SMC5 – Structural maintenance of chromosomes 5, isoform G, Drosophila melanogaster

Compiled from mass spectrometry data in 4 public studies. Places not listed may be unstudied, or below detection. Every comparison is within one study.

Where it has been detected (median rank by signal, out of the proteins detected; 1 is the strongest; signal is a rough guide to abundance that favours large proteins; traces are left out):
- S2R+ cells: #2300 of 4200 (1 study)
- testis: #2700 of 5700 (1 study)

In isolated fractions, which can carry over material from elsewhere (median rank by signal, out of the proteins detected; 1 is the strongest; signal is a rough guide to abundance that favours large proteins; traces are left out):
- Kc167 cells, nucleus: #760 of 3600 (1 study)
- embryo, nucleus: #950 of 3600 (1 study)